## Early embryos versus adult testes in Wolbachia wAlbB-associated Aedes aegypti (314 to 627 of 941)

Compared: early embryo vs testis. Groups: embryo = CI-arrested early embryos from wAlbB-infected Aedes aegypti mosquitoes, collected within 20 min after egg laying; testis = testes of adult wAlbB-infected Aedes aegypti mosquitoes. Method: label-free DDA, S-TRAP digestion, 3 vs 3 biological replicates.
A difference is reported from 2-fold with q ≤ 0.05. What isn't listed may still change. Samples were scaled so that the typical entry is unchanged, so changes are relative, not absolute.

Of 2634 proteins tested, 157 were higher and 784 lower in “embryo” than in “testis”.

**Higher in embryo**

| Symbol | Protein id | Description | Factor | Consistent replicates |
| --- | --- | --- | --- | --- |
| 110676831 | Q1HRT6 | Large ribosomal subunit protein uL16 | 2.4-fold | 3/3 |
| 5570455 | Q1HQR0 | Adenosylhomocysteinase | 2.4-fold | 3/3 |
| 5569078 | A0A6I8T4I8 | threonine--tRNA ligase | 2.4-fold | 3/3 |
| 5570205 | Q16ZL0 | fumarate hydratase | 2.4-fold | 3/3 |
| 5573411 | Q17JC2 | histidine--tRNA ligase | 2.4-fold | 3/3 |
| 5573778 | Q17PM3 | Staphylococcal nuclease domain-containing protein | 2.4-fold | 3/3 |
| 5568690 | Q1HR73 | ADP-ribosylation factor | 2.4-fold | 3/3 |
| 5576532 | Q16LN3 | Aspartate aminotransferase | 2.4-fold | 3/3 |
| Tctp | Q1HR79 | Translationally-controlled tumor protein homolog | 2.3-fold | 3/3 |
| 5575828 | Q1HQY1 | 26S proteasome regulatory chain 4 | 2.2-fold | 3/3 |
| 5573744 | Q1HRN3 | Superoxide dismutase | 2.2-fold | 3/3 |
| 5570509 | A0A1S4EYS5 | Protein disulfide-isomerase | 2.2-fold | 3/3 |
| 110680755 | Q16P59 | Peptidyl-prolyl cis-trans isomerase | 2.2-fold | 3/3 |
| 110676232 | Q1HRS6 | 40S ribosomal protein S4 | 2.1-fold | 3/3 |
| 110676297 | A0A6I8U5H3 | Nucleoside diphosphate kinase | 2.1-fold | 3/3 |
| 5572898 | Q16TW3 | Exuperantia SAM-like domain-containing protein | 2.1-fold | 3/3 |
| 5580070 | Q17J37 | Obg-like ATPase 1 | 2.1-fold | 3/3 |
| 5570999 | A0A1S4FK97 | Exportin-2 | 2.1-fold | 3/3 |
| 5576170 | Q16MB4 | Nucleoside diphosphate kinase | 2.1-fold | 3/3 |
| 5567259 | A0A6I8TC18 | 6-phosphogluconate dehydrogenase, decarboxylating | 2-fold | 3/3 |
| 5572725 | Q1HQJ0 | Ribosomal protein L4 | 2-fold | 3/3 |

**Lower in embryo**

| Gene | Protein id | Protein | Factor | Consistent replicates |
| --- | --- | --- | --- | --- |
| 5576835 | Q1HQI4 | V-type proton ATPase subunit G | 6.2-fold | 3/3 |
| 5578796 | Q17EQ1 | Cytochrome b-c1 complex subunit Rieske, mitochondrial | 6.1-fold | 3/3 |
| 5567254 | A0A6I8U6T9 | Uncharacterized protein | 6.1-fold | 3/3 |
| 5576894 | A0A6I8T847 | Uncharacterized protein | 6.1-fold | 3/3 |
| 5576845 | A0A6I8TUV8 | PID domain-containing protein | 6.1-fold | 3/3 |
| 5571322 | Q16XA1 | Uncharacterized protein | 6.1-fold | 3/3 |
| 110677952 | A0A6I8U913 | Isocitrate dehydrogenase | 6-fold | 3/3 |
| 5572696 | Q1HQH2 | ATP synthase subunit e, mitochondrial | 6-fold | 3/3 |
| 5570127 | A0A1S4FIN3 | F14p3.9 protein (auxin transport protein) | 6-fold | 3/3 |
| 5570505 | A0A1S4EYP3 | Uncharacterized protein | 6-fold | 3/3 |
| 5565958 | A0A1S4F9H4 | protein-serine/threonine phosphatase | 5.9-fold | 3/3 |
| 5579822 | Q179R9 | Lysosomal Pro-X carboxypeptidase | 5.9-fold | 3/3 |
| 5567368 | A0A6I8U7S6 | Coatomer subunit beta' | 5.9-fold | 3/3 |
| 5579216 | A0A6I8TPP8 | V-type proton ATPase subunit a | 5.8-fold | 3/3 |
| rept | Q16TA2 | RuvB-like helicase 2 | 5.8-fold | 3/3 |
| 5580278 | Q17GH9 | NADH dehydrogenase [ubiquinone] 1 alpha subcomplex subunit 2 | 5.8-fold | 3/3 |
| 5577486 | Q16JS6 | Coatomer subunit delta | 5.8-fold | 3/3 |
| 5580036 | Q16TI5 | NADH dehydrogenase [ubiquinone] 1 beta subcomplex subunit 9 | 5.7-fold | 3/3 |
| 5568408 | Q174Q1 | glutathione transferase | 5.7-fold | 3/3 |
| 110680820 | Q171P3 | Protein arginine N-methyltransferase | 5.7-fold | 3/3 |
| 5571798 | A0A6S4FMR8 | Agenet-like domain-containing protein | 5.6-fold | 3/3 |
| 5567290 | Q178C5 | Uncharacterized protein | 5.6-fold | 3/3 |
| 5574633 | Q1HQQ1 | Mitochondrial solute carrier protein | 5.6-fold | 3/3 |
| 5572699 | Q16UA3 | Ras-related protein Rab-1 | 5.5-fold | 3/3 |
| 5566119 | A0A2Z4EF26 | V-type proton ATPase subunit C | 5.4-fold | 3/3 |
| 5564584 | A0A1S4F7M2 | Pyruvate dehydrogenase E1 component subunit beta | 5.2-fold | 3/3 |
| 5579041 | Q1HR43 | Protein transport protein Sec61 subunit beta | 5.2-fold | 3/3 |
| 5576223 | Q17H03 | NADH dehydrogenase [ubiquinone] 1 beta subcomplex subunit 4 | 5.1-fold | 3/3 |
| 110680834 | A0A8W7IJM6 | Histone H3 | 5-fold | 3/3 |
| 5574772 | A0A1S4FTJ0 | Histone H3 | 5-fold | 3/3 |
| 5567559 | Q177E2 | Histone H3 | 5-fold | 3/3 |
| 110680988 | A0A903VU07 | Histone H2A/H2B/H3 domain-containing protein | 5-fold | 3/3 |
| 110675421 | A0A6I8U6X6 | Histone H2A/H2B/H3 domain-containing protein | 5-fold | 3/3 |
| 110674695 | A0A6I8TM95 | Histone H2A/H2B/H3 domain-containing protein | 5-fold | 3/3 |
| 5567071 | A0A6I8U6N0 | Bifunctional glutamate/proline--tRNA ligase | 4.9-fold | 3/3 |
| 110677914 | A0A6I8TXG6 | Uncharacterized protein | 4.8-fold | 3/3 |
| 5569092 | A0A903UAA5 | Cullin-5 | 4.8-fold | 3/3 |
| 5565541 | A0A1S4F8R1 | Uncharacterized protein | 4.7-fold | 3/3 |
| 5571932 | A0A903UHK9 | Phosphotransferase | 4.6-fold | 3/3 |
| 5567037 | A0A1S4FBM2 | Malic enzyme | 4.6-fold | 3/3 |
| 5572119 | Q16VJ7 | palmitoyl-protein hydrolase | 4.6-fold | 3/3 |
| 5578926 | Q0IG02 | Acetyl-CoA hydrolase | 4.6-fold | 3/3 |
| 110676030 | A0A6I8U2L9 | Coatomer subunit epsilon | 4.6-fold | 3/3 |
| 5569591 | Q1HRG9 | Potein tyrosine phosphatase SHP1 | 4.6-fold | 3/3 |
| 23687579 | A0A6I8TKL8 | Ubiquitin carboxyl-terminal hydrolase 7 | 4.5-fold | 3/3 |
| 5569992 | A0A903VPG0 | NADH:ubiquinone oxidoreductase-like 20kDa subunit domain-containing protein | 4.4-fold | 3/3 |
| 110678504 | A0A1S4FIE9 | NADH-plastoquinone oxidoreductase | 4.4-fold | 3/3 |
| 5569338 | A0A1S4FGV6 | Actin-related protein 2/3 complex subunit | 4.4-fold | 3/3 |
| 5564045 | A0A6I8T6U3 | Ubiquitin-like modifier-activating enzyme 5 | 4.4-fold | 3/3 |
| AAEL004076 | Q17DT0 | Ubiquitin-like modifier-activating enzyme 5 | 4.4-fold | 3/3 |
| 5571006 | Q16XX4 | RNA helicase | 4.4-fold | 3/3 |
| 5575813 | Q16N54 | Glutathione peroxidase | 4.4-fold | 3/3 |
| 5573238 | Q16TA7 | Succinate dehydrogenase [ubiquinone] iron-sulfur subunit, mitochondrial | 4.4-fold | 3/3 |
| 5573418 | A0A1S4F0V4 | RNA helicase | 4.4-fold | 3/3 |
| 5568881 | A0A903U9P6 | Tumor protein D54 | 4.4-fold | 3/3 |
| 5566236 | A0A6I8TBV7 | Uncharacterized protein | 4.3-fold | 3/3 |
| 5578474 | A0A903VTJ0 | Histone H4 | 4.3-fold | 3/3 |
| 5564492 | Q17DA3 | dihydrolipoyllysine-residue acetyltransferase | 4.3-fold | 3/3 |
| 5569738 | Q5MM88 | Cytochrome b-c1 complex subunit 7 | 4.2-fold | 3/3 |
| 5572553 | A0A6I8TZ83 | E3 SUMO-protein ligase RanBP2 | 4.1-fold | 3/3 |
| 5580074 | A0A6I8T510 | 5-formyltetrahydrofolate cyclo-ligase | 4.1-fold | 3/3 |
| 5566087 | Q1HR50 | DNAJ chaperone | 4.1-fold | 3/3 |
| 5565132 | A0A6I8TPM4 | COP9 signalosome complex subunit 5 | 4.1-fold | 3/3 |
| 5572671 | A0A6I8T5M0 | GMP synthase (glutamine-hydrolyzing) | 4-fold | 3/3 |
| 5577132 | A0A0P6J528 | RBR-type E3 ubiquitin transferase | 4-fold | 3/3 |
| 5575790 | A0A6I8TEC3 | Sodium/potassium-transporting ATPase subunit alpha | 3.9-fold | 3/3 |
| 5571226 | A0A6I8TGI7 | EF-hand domain-containing protein | 3.8-fold | 3/3 |
| 5576201 | A0A903UT98 | Glucosidase 2 subunit beta | 3.8-fold | 3/3 |
| 5572433 | Q17K60 | ATP-dependent Clp protease proteolytic subunit | 3.8-fold | 3/3 |
| 110676916 | A0A6I8U211 | ATP-dependent Clp protease proteolytic subunit | 3.8-fold | 3/3 |
| 5572799 | Q17JV8 | Arp2/3 complex 34 kDa subunit | 3.8-fold | 3/3 |
| 5572552 | Q16UJ3 | 26S protease (S4) regulatory subunit, putative | 3.8-fold | 3/3 |
| 5577308 | A0A6I8TNF8 | 10 kDa heat shock protein, mitochondrial | 3.7-fold | 3/3 |
| 5571413 | A0A903UFY5 | Ubiquitin fusion degradation protein 1 homolog | 3.7-fold | 3/3 |
| 5566725 | A0A1S4FB16 | UTP--glucose-1-phosphate uridylyltransferase | 3.6-fold | 3/3 |
| 5574637 | Q16QI6 | Uncharacterized protein | 3.6-fold | 3/3 |
| 5575986 | A0A6I8T705 | Dihydrolipoyllysine-residue succinyltransferase component of 2-oxoglutarate dehydrogenase complex, mitochondrial | 3.6-fold | 3/3 |
| UGP | Q58I82 | UTP--glucose-1-phosphate uridylyltransferase | 3.5-fold | 3/3 |
| 110678205 | A0A6I8U2Q5 | Histone H4 | 3.5-fold | 3/3 |
| 5578467 | A0A903VI98 | Histone H4 | 3.5-fold | 3/3 |
| 110677926 | A0A6I8T3I8 | Histone H4 | 3.5-fold | 3/3 |
| 5578499 | Q16IE4 | Histone H4 | 3.5-fold | 3/3 |
| 5578471 | A0A903VQ90 | Histone H4 | 3.5-fold | 3/3 |
| 110678229 | A0A6I8U625 | Histone H4 | 3.5-fold | 3/3 |
| 110678230 | A0A6I8U427 | Histone H4 | 3.5-fold | 3/3 |
| 5575512 | Q16NR0 | Uncharacterized protein | 3.5-fold | 3/3 |
| 110677874 | A0A6I8U0H3 | Histone H4 | 3.5-fold | 3/3 |
| 5570020 | Q17PZ2 | Complex III subunit 9 | 3.4-fold | 3/3 |
| 5564636 | Q1HQP4 | Eukaryotic translation initiation factor 4C | 3.4-fold | 3/3 |
| RpL38 | Q1HRT4 | Large ribosomal subunit protein eL38 | 3.4-fold | 3/3 |
| 5575668 | Q6ELZ8 | Sterol carrier protein 2 | 3.3-fold | 3/3 |
| 5574929 | A0A6I8TMN3 | Eukaryotic translation initiation factor 2 subunit 2 | 3.3-fold | 3/3 |
| 110678181 | A0A6I8U7I5 | Histone H2B | 3.3-fold | 3/3 |
| 110680604 | A0A8W7J4S0 | Histone H2B | 3.2-fold | 3/3 |
| 5578236 | A0A903V103 | Apolipoprotein D | 3.2-fold | 3/3 |
| 5578788 | Q17ER2 | Histone H2B | 3.1-fold | 3/3 |
| 110680720 | A0A903VNM4 | Histone H2B | 3.1-fold | 3/3 |
| 110680974 | A0A903VQD3 | Histone H2B | 3.1-fold | 3/3 |
| 110678246 | A0A6I8TQE6 | Histone H2B | 3.1-fold | 3/3 |
| 110676734 | Q17ES2 | Histone H2B | 3.1-fold | 3/3 |
| 110678228 | A0A6I8TZ11 | Histone H2B | 3.1-fold | 3/3 |
| 110678294 | A0A8W7J1A3 | Histone H2B | 3.1-fold | 3/3 |
| 110678200 | A0A6I8U596 | Histone H2B | 3.1-fold | 3/3 |
| 110680987 | A0A903VE35 | Histone H2B | 3.1-fold | 3/3 |
| 5566944 | A0A6I8TCM0 | TOG domain-containing protein | 3.1-fold | 3/3 |
| 5565782 | A0A1S4F969 | Uncharacterized protein | 3-fold | 3/3 |
| 5568292 | Q175A4 | 2-oxoglutarate dehydrogenase, mitochondrial | 3-fold | 3/3 |
| 5565246 | A0A6I8TQA0 | glutamate synthase (NADH) | 3-fold | 3/3 |
| 5572925 | A0A1S4FPD7 | Isocitrate dehydrogenase | 3-fold | 3/3 |
| 5567423 | Q177P3 | Phosphoglycerate mutase | 3-fold | 3/3 |
| 5576861 | A0A6I8TMZ0 | Uncharacterized protein | 2.9-fold | 3/3 |
| 5571785 | A0A6I8TJ68 | Uncharacterized protein | 2.8-fold | 3/3 |
| 5572643 | Q17K03 | COP9 signalosome complex subunit 4 | 2.8-fold | 3/3 |
| 5567583 | A0A1S4FCV3 | TOG domain-containing protein | 2.8-fold | 3/3 |
| 5569700 | Q170P3 | small monomeric GTPase | 2.8-fold | 3/3 |
| 5578887 | A0A1S4G0P1 | Uncharacterized protein | 2.8-fold | 3/3 |
| 110678220 | A0A6I8U2X1 | Histone H2B | 2.8-fold | 3/3 |
| 5572786 | A0A8W7H4M6 | Glutamine synthetase | 2.7-fold | 3/3 |
| 110679356 | A0A6I8U4M3 | Histone H2B | 2.6-fold | 3/3 |
| 5573452 | A0A1S4FQW4 | Ubiquitin carboxyl-terminal hydrolase | 2.6-fold | 3/3 |
| 5569712 | A0A6I8TMY9 | Tudor domain-containing protein | 2.5-fold | 3/3 |
| 5570107 | Q16ZS3 | Uncharacterized protein | 2.5-fold | 3/3 |
| 5576501 | A0A1S4FWT8 | NADH-ubiquinone oxidoreductase 75 kDa subunit, mitochondrial | 2.5-fold | 3/3 |
| 5574516 | Q16QS3 | Phosphate carrier protein, mitochondrial | 2.4-fold | 3/3 |
| 110678259 | A0A6I8TU89 | Histone H2B | 2.4-fold | 3/3 |
| 5579809 | A0A6I8TB87 | Rasputin | 2.3-fold | 3/3 |
| 110680330 | A0A903VP71 | Rasputin | 2.3-fold | 3/3 |
| 5565755 | Q3ZDP2 | RNA helicase | 2.3-fold | 3/3 |
| 5569333 | Q171S4 | Short/branched chain specific acyl-CoA dehydrogenase, mitochondrial | 2.3-fold | 3/3 |
| 5567351 | A0A6I8TZ05 | Disease resistance R13L4/SHOC-2-like LRR domain-containing protein | 2.1-fold | 3/3 |
| 5577026 | Q1HQV6 | NADH dehydrogenase [ubiquinone] 1 alpha subcomplex subunit 10, mitochondrial | 2.1-fold | 3/3 |

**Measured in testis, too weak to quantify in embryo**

| Symbol | Protein id | Protein | Replicates detected |
| --- | --- | --- | --- |
| 5575993 | Q17H82 | Uncharacterized protein | 3/3 |
| 5567930 | A0A6I8T8W5 | EF-hand domain-containing protein | 3/3 |
| 5570968 | Q16Y09 | Uncharacterized protein | 3/3 |
| 110674037 | Q16IA9 | Uncharacterized protein | 3/3 |
| 110678312 | A0A6I8U4V8 | Uncharacterized protein | 3/3 |
| 110673997 | A0A8W7J043 | Sorbitol dehydrogenase | 3/3 |
| A0A903VVM0 | A0A903VVM0 | Uncharacterized protein | 3/3 |
| 5573177 | A0A6I8T4X4 | Tudor domain-containing protein | 3/3 |
| 5578900 | Q16HU0 | 3-hydroxyisobutyrate dehydrogenase | 3/3 |
| 5576334 | Q0IGE6 | Uncharacterized protein | 3/3 |
| 5575285 | Q16P57 | aldehyde dehydrogenase (NAD(+)) | 3/3 |
| 110678056 | A0A6I8U8S1 | aldehyde dehydrogenase (NAD(+)) | 3/3 |
| 5566353 | Q17AF8 | D-3-phosphoglycerate dehydrogenase | 3/3 |
| 5573084 | A0A1S4FQ28 | Aminomethyltransferase | 3/3 |
| 5570843 | A0A6I8U298 | Uncharacterized protein | 3/3 |
| 5567322 | Q177Y5 | Citrate transport protein | 3/3 |
| 5572601 | A0A1S4FP71 | Lethal giant larvae homologue 2 domain-containing protein | 3/3 |
| 5578150 | A0A1S4FZU8 | Uncharacterized protein | 3/3 |
| 5568965 | A0A1S4FFX1 | Uncharacterized protein | 3/3 |
| 5572924 | Q16TS6 | Uncharacterized protein | 3/3 |
| 5575395 | Q16P12 | Band 7 domain-containing protein | 3/3 |
| 110681105 | A0A903VCI9 | Class II aldolase/adducin N-terminal domain-containing protein | 3/3 |
| 5566701 | Q179M1 | Uncharacterized protein | 3/3 |
| 110680831 | A0A8W7IU87 | H15 domain-containing protein | 3/3 |
| 110680736 | A0A903VA83 | H15 domain-containing protein | 3/3 |
| 5579187 | Q17E82 | Glycerol-3-phosphate dehydrogenase | 3/3 |
| 5568071 | A0A6I8TT49 | Mitochondrial import receptor subunit TOM70 | 3/3 |
| 5578971 | A0A1S4G0D8 | Uncharacterized protein | 3/3 |
| 110676307 | A0A903VLL9 | L-2-hydroxyglutarate dehydrogenase, mitochondrial | 3/3 |
| 5576518 | Q1HRL1 | Phosphoserine aminotransferase | 3/3 |
| 5572146 | A0A1S4FMQ5 | Uncharacterized protein | 3/3 |
| 5565654 | A0A1S4F900 | Uncharacterized protein | 3/3 |
| 110676744 | A0A6I8U9I0 | H15 domain-containing protein | 3/3 |
| A0A6E8P7S5 | A0A6E8P7S5 | Uncharacterized protein | 3/3 |
| 110680535 | A0A8W7IPA9 | H15 domain-containing protein | 3/3 |
| 110679469 | A0A6I8U9G2 | Uncharacterized protein | 3/3 |
| 5570690 | A0A1S4FJN0 | Uncharacterized protein | 3/3 |
| 110675609 | A0A6I8U0E2 | Uncharacterized protein | 3/3 |
| 5570622 | A0A1S4FJD7 | Uncharacterized protein | 3/3 |
| 5574387 | A0A6I8TWN0 | Uncharacterized protein | 3/3 |
| 5579514 | A0A1S4G3R0 | Uncharacterized protein | 3/3 |
| 5573464 | A0A6I8TD38 | Uncharacterized protein | 3/3 |
| 110675538 | A0A6I8U5C0 | DUF4485 domain-containing protein | 3/3 |
| 23687789 | A0A6I8TQQ1 | Uncharacterized protein | 3/3 |
| 5572191 | A0A6I8THR5 | Protein lingerer | 3/3 |
| 5578272 | A0A1S4F4U9 | Uncharacterized protein | 3/3 |
| 5579456 | A0A6I8TXG9 | AMP deaminase | 3/3 |
| 5573533 | A0A1S4FQS0 | Aldose 1-epimerase | 3/3 |
| 110674134 | A0A6I8TRA0 | AAA+ ATPase domain-containing protein | 3/3 |
| 5577139 | A0A1S4F3T4 | Isovaleryl-CoA dehydrogenase, mitochondrial | 3/3 |
| 5573033 | Q16I25 | Xylulose kinase | 3/3 |
| 5573372 | A0A903UM28 | RRM domain-containing protein | 3/3 |
| 5579924 | Q174T8 | ribonuclease III | 3/3 |
| 5567636 | A0A6I8U723 | Talin | 3/3 |
| 110674344 | A0A6I8U8W3 | glutamate dehydrogenase | 3/3 |
| 5577227 | A0A1S4F3T9 | Endoplasmic reticulum transmembrane protein | 3/3 |
| 5573821 | A0A6I8TJX1 | cysteine desulfurase | 3/3 |
| 110674442 | A0A6I8U903 | Uncharacterized protein | 3/3 |
| 5578918 | A0A1S4F5L1 | Sorting nexin | 3/3 |
| 5573894 | A0A1S4F0Y0 | F-actin-capping protein subunit beta | 3/3 |
| 5576099 | A0A6I8T786 | galactokinase | 3/3 |
| 5568681 | A0A1S4FFD3 | Pyrroline-5-carboxylate reductase | 3/3 |
| 5579044 | Q16HL9 | Uncharacterized protein | 3/3 |
| 5574897 | A0A6I8TKF7 | Uncharacterized protein | 3/3 |
| 5579480 | A0A6I8TQK1 | Cyclic nucleotide-binding domain-containing protein | 3/3 |
| 5574396 | Q16R02 | Sorbitol dehydrogenase | 3/3 |
| 5568714 | Q173N8 | K Homology domain-containing protein | 3/3 |
| 5573594 | A0A903V6F9 | Uncharacterized protein | 3/3 |
| 110675817 | A0A6I8U9S7 | Uncharacterized protein | 3/3 |
| 5573699 | Q16S65 | Uncharacterized protein | 3/3 |
| 5580331 | A0A903UU32 | Adenylyl cyclase-associated protein | 3/3 |
| 5570237 | A0A6I8TFU5 | DZF domain-containing protein | 3/3 |
| 5577627 | A0A6I8T809 | Uncharacterized protein | 3/3 |
| 5568249 | A0A1S4FEC4 | Uncharacterized protein | 3/3 |
| 5574351 | A0A1S4F1H5 | Uncharacterized protein | 3/3 |
| 5571511 | Q17KM8 | Vesicle-fusing ATPase | 3/3 |
| 5575149 | A0A6I8U3F7 | AAA+ ATPase domain-containing protein | 3/3 |
| 5577393 | A0A1S4F3V7 | Uncharacterized protein | 3/3 |
| 5565387 | A0A903U0W8 | Multidrug resistance protein 2 (ATP-binding cassette protein c) | 3/3 |
| 5575302 | A0A1S4F295 | Rad50/SbcC-type AAA domain-containing protein | 3/3 |
| 5570907 | Q17L34 | Uncharacterized protein | 3/3 |
| 110674239 | A0A6I8TVV7 | Uncharacterized protein | 3/3 |
| lig | Q16VD3 | Protein lingerer | 3/3 |
| 5580062 | Q17J51 | Uncharacterized protein | 3/3 |
| 5566214 | A0A6I8T7V1 | C2H2-type domain-containing protein | 3/3 |
| 5578303 | A0A903UWX4 | Pyruvate dehydrogenase E1 component subunit alpha | 3/3 |
| 5574529 | Q16QR1 | Peptidase M20 dimerisation domain-containing protein | 3/3 |
| 5578623 | A0A6I8T8F8 | Amidophosphoribosyltransferase | 3/3 |
| 5571976 | Q16VR4 | Coactosin-like protein | 3/3 |
| 5567312 | Q178A7 | Uncharacterized protein | 3/3 |
| 5578948 | A0A6I8U6D7 | Uncharacterized protein | 3/3 |
| 5565219 | A0A6I8T9V0 | N-acetyltransferase domain-containing protein | 3/3 |
| 5570733 | Q16YK1 | non-specific serine/threonine protein kinase | 3/3 |
| 5565994 | A0A1S4G3V8 | Uncharacterized protein | 3/3 |
| 5575785 | A0A6I8TRH7 | Serpin domain-containing protein | 3/3 |
| 23687928 | A0A8W7IEX4 | Mitochondrial dicarboxylate carrier | 3/3 |
| 5579651 | A0A6I8T8N4 | Uncharacterized protein | 3/3 |
| 110680774 | A0A903VRV9 | Uncharacterized protein | 3/3 |
| 5568503 | Q1HR19 | Transgelin | 3/3 |
| 110678313 | A0A6I8U7C7 | Uncharacterized protein | 3/3 |
| 5564950 | A0A6I8TQ21 | Medium-chain acyl-CoA ligase ACSF2, mitochondrial | 3/3 |
| 5565717 | A0A6I8TPE4 | RNA-polymerase II-associated protein 3-like C-terminal domain-containing protein | 3/3 |
| 5569519 | A0A6I8TG64 | Putative E3 ubiquitin-protein ligase UBR7 | 3/3 |
| 5564118 | Q17DM9 | NADP-dependent oxidoreductase domain-containing protein | 3/3 |
| 5565549 | A0A6I8TAB4 | RNA helicase | 3/3 |
| 5565681 | Q17BK5 | Tubulin beta chain | 3/3 |
| 5568942 | A0A1S4FG03 | Uncharacterized protein | 3/3 |
| 5573055 | A0A6I8U4Y2 | Uncharacterized protein | 3/3 |
| 5571937 | A0A6I8TC00 | Uncharacterized protein | 3/3 |
| 5576864 | Q16KX3 | Mitochondrial import inner membrane translocase subunit TIM44 | 3/3 |
| 5564518 | A0A6I8TW38 | Microtubule-associated protein Jupiter | 3/3 |
| 5564399 | A0A6I8TA52 | Myosin motor domain-containing protein | 3/3 |
| 5574048 | A0A6I8U3U1 | RRM domain-containing protein | 3/3 |
| 5576354 | Q17GW4 | Uncharacterized protein | 3/3 |
| 5577042 | A0A6I8TF54 | DRBM domain-containing protein | 3/3 |
| 5572695 | Q16UA6 | Uncharacterized protein | 3/3 |
| 5564200 | A0A6I8TRZ3 | Glycerophosphocholine phosphodiesterase GPCPD1 | 3/3 |
| 5569014 | A0A6I8TFE1 | dynamin GTPase | 3/3 |
| 5564606 | A0A0P6IVD0 | Sidoreflexin | 3/3 |
| 110681519 | A0A6I8TPC4 | Cysteine and histidine-rich domain-containing protein 1-like | 3/3 |
| 5568725 | Q173M6 | Uncharacterized protein | 3/3 |
| 5563742 | A0A1S4G0U4 | Uncharacterized protein | 3/3 |
| 5564756 | A0A1S4G2B1 | Uncharacterized protein | 3/3 |
| 5568537 | A0A6R5HDM3 | Cell adhesion molecule | 3/3 |
| 5567954 | Q0IFA2 | Tektin | 3/3 |
| 5572494 | A0A903VK47 | Pyrroline-5-carboxylate reductase | 3/3 |
| 5573091 | Q16TC4 | Uncharacterized protein | 3/3 |
| 5568011 | Q176B8 | Lon protease homolog, mitochondrial | 3/3 |
| 5573562 | A0A1S4F0P4 | Uncharacterized protein | 3/3 |
| 5565298 | Q16FD1 | Uncharacterized protein | 3/3 |
| 5563960 | A0A1S4F6C6 | Uncharacterized protein | 3/3 |
| 5566699 | A0A6I8TVC5 | Calcium-transporting ATPase | 3/3 |
| 5568671 | A0A903VJ17 | BSD domain-containing protein | 3/3 |
| 5569948 | A0A6I8TGM9 | AAA+ ATPase domain-containing protein | 3/3 |
| 5571388 | Q16X17 | Cilia- and flagella-associated protein 52 | 3/3 |
| 110675561 | A0A6I8TY18 | Tektin | 3/3 |
| 5569984 | Q16ZT8 | Hyaluronan/mRNA-binding protein domain-containing protein | 3/3 |
| 5564750 | A0A1S4G262 | Uncharacterized protein | 3/3 |
| 5568509 | A0A1S4FEZ7 | Uncharacterized protein | 3/3 |
| 5576030 | A0A1S4FVT1 | Uncharacterized protein | 3/3 |
| 23687632 | J9EA61 | Uncharacterized protein | 3/3 |
| 5571584 | A0A1S4FLH5 | Uncharacterized protein | 3/3 |
| 110676642 | A0A6I8U1A4 | Uncharacterized protein | 3/3 |
| 110676292 | A0A6I8TQS3 | Uncharacterized protein | 3/3 |
| 5577439 | A0A6I8TWZ8 | Serine/threonine-protein phosphatase | 3/3 |
| 5574076 | A0A6I8THF9 | Uncharacterized protein | 3/3 |
| 5570456 | A0A6I8TTH4 | Neuronal cell adhesion molecule | 3/3 |
| 5576784 | Q16L48 | Glycine N-methyltransferase | 3/3 |
| 5564138 | A0A6I8TVT9 | Uncharacterized protein | 3/3 |
| 5579517 | A0A6I8TQI3 | Uncharacterized protein | 3/3 |
| 110676788 | A0A6I8U4R2 | Cysteinylglycine-S-conjugate dipeptidase | 3/3 |
| 5564510 | Q17D83 | Cytochrome b5-related protein | 3/3 |
| 110677712 | A0A6I8TYQ0 | AAA+ ATPase domain-containing protein | 3/3 |
| 110679868 | A0A0P6IYK3 | Putative 52k active chromatin boundary protein | 3/3 |
| 5569083 | A0A6I8T403 | Major facilitator superfamily (MFS) profile domain-containing protein | 3/3 |
| 5574604 | Q17I96 | Uncharacterized protein | 3/3 |
| 5566722 | A0A903VMK0 | Flotillin-1 | 3/3 |
| 5564549 | Q17D57 | Poly(A) RNA polymerase mitochondrial-like central palm domain-containing protein | 3/3 |
| 5570597 | Q16YW1 | Mitochondrial import inner membrane translocase subunit TIM44 | 3/3 |
| 5574398 | A0A903UN91 | Sorbitol dehydrogenase | 3/3 |
| 5569141 | Q172F3 | UDP-glucose 4-epimerase | 3/3 |
| 5570924 | A0A6I8U4P3 | Uncharacterized protein | 3/3 |